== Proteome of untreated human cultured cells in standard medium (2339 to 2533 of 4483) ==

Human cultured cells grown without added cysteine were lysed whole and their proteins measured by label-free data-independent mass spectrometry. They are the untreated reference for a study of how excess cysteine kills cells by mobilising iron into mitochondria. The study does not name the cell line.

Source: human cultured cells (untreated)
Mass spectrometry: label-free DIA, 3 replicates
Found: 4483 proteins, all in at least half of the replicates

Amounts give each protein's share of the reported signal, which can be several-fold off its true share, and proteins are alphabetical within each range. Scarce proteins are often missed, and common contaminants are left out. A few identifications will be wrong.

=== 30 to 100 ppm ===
ACTR10 (Actin-related protein 10); ANKFY1 (Rabankyrin-5); AP1S1 (AP-1 complex subunit sigma-1A); APPL1 (DCC-interacting protein 13-alpha); ATG16L1 (Autophagy-related protein 16-1); ATG4B (Cysteine protease ATG4B); ATXN7L3B (Ataxin-7-like protein 3B); BAG3 (BAG family molecular chaperone regulator 3); BCL2L13 (Bcl-2-like protein 13); BCS1L (Mitochondrial chaperone BCS1); BID (BH3-interacting domain death agonist); BLOC1S2 (Biogenesis of lysosome-related organelles complex 1 subunit 2); BPNT2 (Golgi-resident adenosine 3',5'-bisphosphate 3'-phosphatase); CAMK2D (Calcium/calmodulin-dependent protein kinase type II subunit delta); CAPN2 (Calpain-2 catalytic subunit); CASP7 (Caspase-7); CCDC12 (Coiled-coil domain-containing protein 12); CCDC134 (Coiled-coil domain-containing protein 134); CDC45 (Cell division control protein 45 homolog); CDH2 (Cadherin-2); CDKAL1 (Threonylcarbamoyladenosine tRNA methylthiotransferase); CHD1 (Chromodomain-helicase-DNA-binding protein 1); CHMP2A (Charged multivesicular body protein 2a); CHMP3 (Charged multivesicular body protein 3); CMAS (N-acylneuraminate cytidylyltransferase); CMC2 (COX assembly mitochondrial protein 2 homolog); CMSS1 (Protein CMSS1); COPS7B (COP9 signalosome complex subunit 7b); CORO1B (Coronin-1B).
COX15 (Heme A synthase COX15); CPT2 (Carnitine O-palmitoyltransferase 2, mitochondrial); CRELD2 (Protein disulfide isomerase CRELD2); CSNK2A2 (Casein kinase II subunit alpha'); CSRP2 (Cysteine and glycine-rich protein 2); DBT (Lipoamide acyltransferase component of branched-chain alpha-keto acid dehydrogenase complex, mitochondrial); DIMT1 (Dimethyladenosine transferase); DNAH9 (Dynein axonemal heavy chain 9); DUS3L (tRNA-dihydrouridine(47) synthase [NAD(P)(+)]-like); DYNC2H1 (Cytoplasmic dynein 2 heavy chain 1); ECHDC1 (Ethylmalonyl-CoA decarboxylase); ECSIT (Evolutionarily conserved signaling intermediate in Toll pathway, mitochondrial); EIF2AK2 (Interferon-induced, double-stranded RNA-activated protein kinase); ELP2 (Elongator complex protein 2); ELP3 (Elongator complex protein 3); EMC3 (ER membrane protein complex subunit 3); EMC8 (ER membrane protein complex subunit 8); EPHB4 (Ephrin type-B receptor 4); ERCC6L (DNA excision repair protein ERCC-6-like); ETHE1 (Persulfide dioxygenase ETHE1, mitochondrial); EXOC7 (Exocyst complex component 7); EXOSC8 (Exosome complex component RRP43); FASTKD2 (FAST kinase domain-containing protein 2, mitochondrial); FIP1L1 (Pre-mRNA 3'-end-processing factor FIP1); FTO (Alpha-ketoglutarate-dependent dioxygenase FTO); GABPA (GA-binding protein alpha chain); GDPD1 (Lysophospholipase D GDPD1); GEMIN2 (Gem-associated protein 2); GINS4 (DNA replication complex GINS protein SLD5).
GMDS (GDP-mannose 4,6 dehydratase); GMNN (Geminin); GNAI3 (Guanine nucleotide-binding protein G(i) subunit alpha-3); GNAS (Guanine nucleotide-binding protein G(s) subunit alpha isoforms short); GNE (Bifunctional UDP-N-acetylglucosamine 2-epimerase/N-acetylmannosamine kinase); GOLIM4 (Golgi integral membrane protein 4); GOLM1 (Golgi membrane protein 1); GPX8 (Probable glutathione peroxidase 8); GSK3A (Glycogen synthase kinase-3 alpha); GSS (Glutathione synthetase); HS2ST1 (Heparan sulfate 2-O-sulfotransferase 1); HSPA13 (Heat shock 70 kDa protein 13); HSPE1-MOB4 (10 kDa heat shock protein, mitochondrial); IGBP1 (Immunoglobulin-binding protein 1); IGF2BP2 (Insulin-like growth factor 2 mRNA-binding protein 2); KDM1A (Lysine-specific histone demethylase 1A); KPNA1 (Importin subunit alpha-5); LAMTOR2 (Ragulator complex protein LAMTOR2); LARP7 (La-related protein 7); LEMD3 (Inner nuclear membrane protein Man1); LIG1 (DNA ligase 1); LLGL1 (Lethal(2) giant larvae protein homolog 1); LRCH3 (DISP complex protein LRCH3); MACROD1 (ADP-ribose glycohydrolase MACROD1); MAP1B (Microtubule-associated protein 1B); MAP3K7 (Mitogen-activated protein kinase kinase kinase 7); MAPRE2 (Microtubule-associated protein RP/EB family member 2); MAVS (Mitochondrial antiviral-signaling protein); MGST3 (Glutathione S-transferase 3, mitochondrial).
MIEN1 (Migration and invasion enhancer 1); MRPL28 (Large ribosomal subunit protein bL28m); MRRF (Ribosome-recycling factor, mitochondrial); MTX2 (Metaxin-2); MYO1C (Unconventional myosin-Ic); NARS2 (Asparaginyl-tRNA synthetase); NCBP2 (Nuclear cap-binding protein subunit 2); NCK1 (SH2/SH3 adapter protein NCK1); NDRG1 (Protein NDRG1); NDUFS6 (NADH dehydrogenase [ubiquinone] iron-sulfur protein 6, mitochondrial); NOC4L (Nucleolar complex protein 4 homolog); NOP2 (28S rRNA (cytosine(4447)-C(5))-methyltransferase); NSUN5 (28S rRNA (cytosine-C(5))-methyltransferase); NT5C (5'(3')-deoxyribonucleotidase, cytosolic type); NUBP2 (Cytosolic Fe-S cluster assembly factor NUBP2); NUDT16 (U8 snoRNA-decapping enzyme); NUP153 (Nuclear pore complex protein Nup153); NUP188 (Nucleoporin NUP188); OCRL (Inositol polyphosphate 5-phosphatase OCRL); OPA3 (Optic atrophy 3 protein); OXCT1 (Succinyl-CoA:3-ketoacid coenzyme A transferase 1, mitochondrial); PAM16 (Coronin); PBK (Lymphokine-activated killer T-cell-originated protein kinase); PCLAF (PCNA-associated factor); PDE6D (Retinal rod rhodopsin-sensitive cGMP 3',5'-cyclic phosphodiesterase subunit delta); PFDN4 (Prefoldin subunit 4); PHPT1 (14 kDa phosphohistidine phosphatase); PI4K2A (Phosphatidylinositol 4-kinase type 2-alpha); PIP4K2A (Phosphatidylinositol 5-phosphate 4-kinase type-2 alpha).
PLRG1 (Pleiotropic regulator 1); PMVK (Phosphomevalonate kinase); PODXL (Podocalyxin); POFUT1 (GDP-fucose protein O-fucosyltransferase 1); POLA1 (DNA polymerase alpha catalytic subunit); POLA2 (DNA polymerase alpha subunit B); POLE (DNA polymerase epsilon catalytic subunit A); POLR2C (DNA-directed RNA polymerase II subunit RPB3); POLR3C (DNA-directed RNA polymerase III subunit RPC3); POP4 (Ribonuclease P protein subunit p29); POP5 (Ribonuclease P/MRP protein subunit POP5); PPP1R12A (Protein phosphatase 1 regulatory subunit 12A); PRCP (Lysosomal Pro-X carboxypeptidase); PRPF38A (Pre-mRNA-splicing factor 38A); PTGFRN (Prostaglandin F2 receptor negative regulator); PVR (Poliovirus receptor); RAB11FIP1 (Rab11 family-interacting protein 1); RAB5B (Ras-related protein Rab-5B); RABGGTA (Geranylgeranyl transferase type-2 subunit alpha); RALA (Ras-related protein Ral-A); RBBP5 (Retinoblastoma-binding protein 5); RBM22 (Pre-mRNA-splicing factor RBM22); RHEB (GTP-binding protein Rheb); RMDN3 (Regulator of microtubule dynamics protein 3); RNASET2 (Ribonuclease T2); RNF113A (E3 ubiquitin-protein ligase RNF113A); RNF20 (E3 ubiquitin-protein ligase BRE1A); RNF25 (E3 ubiquitin-protein ligase RNF25); RUFY1 (RUN and FYVE domain-containing protein 1).
S100A10 (Protein S100-A10); SAFB (Scaffold attachment factor B1); SART1 (U4/U6.U5 tri-snRNP-associated protein 1); SCYL1 (N-terminal kinase-like protein); SDF2L1 (Stromal cell-derived factor 2-like protein 1); SDHC (Succinate dehydrogenase cytochrome b560 subunit, mitochondrial); SEC24B (Protein transport protein Sec24B); SHPK (Sedoheptulokinase); SLC29A1 (Equilibrative nucleoside transporter 1); SLC5A6 (Sodium-dependent multivitamin transporter); SMAP2 (Stromal membrane-associated protein 2); SOAT1 (Sterol O-acyltransferase 1); SPAG9 (C-Jun-amino-terminal kinase-interacting protein 4); SPCS1 (Signal peptidase complex subunit 1); SPEN (Msx2-interacting protein); SPR (Sepiapterin reductase); SPTLC2 (Serine palmitoyltransferase 2); SSU72 (RNA polymerase II subunit A C-terminal domain phosphatase SSU72); STEEP1 (STING ER exit protein); STK25 (Serine/threonine-protein kinase 25); STRN (Striatin); STX18 (Syntaxin-18); SYNJ2BP-COX16 (Cytochrome c oxidase assembly protein COX16 homolog, mitochondrial); TAMM41 (Phosphatidate cytidylyltransferase, mitochondrial); TBC1D4 (TBC1 domain family member 4); TBCD (Tubulin-specific chaperone D); TBCE (Tubulin-specific chaperone E); TCEAL4 (Transcription elongation factor A protein-like 4); TERF2IP (Telomeric repeat-binding factor 2-interacting protein 1).
TFIP11 (Tuftelin-interacting protein 11); TMED1 (Transmembrane emp24 domain-containing protein 1); TMEM65 (Transmembrane protein 65); TMX2 (Thioredoxin-related transmembrane protein 2); TNPO2 (Transportin-2); TP53RK (EKC/KEOPS complex subunit TP53RK); TPMT (Thiopurine S-methyltransferase); TRAPPC2L (Trafficking protein particle complex subunit 2-like protein); TRIP6 (Thyroid receptor-interacting protein 6); TWF1 (Twinfilin-1); UBE2G1 (Ubiquitin-conjugating enzyme E2 G1); UGDH (UDP-glucose 6-dehydrogenase); UQCC1 (Ubiquinol-cytochrome c reductase complex assembly factor 1); UQCC2 (Ubiquinol-cytochrome c reductase complex assembly factor 2); VPS25 (Vacuolar protein-sorting-associated protein 25); VPS28 (Vacuolar protein sorting-associated protein 28 homolog); WDR44 (WD repeat-containing protein 44); XAB2 (Pre-mRNA-splicing factor SYF1); YBEY (Endoribonuclease YbeY); ZNF598 (E3 ubiquitin-protein ligase ZNF598); ZNF768 (Zinc finger protein 768).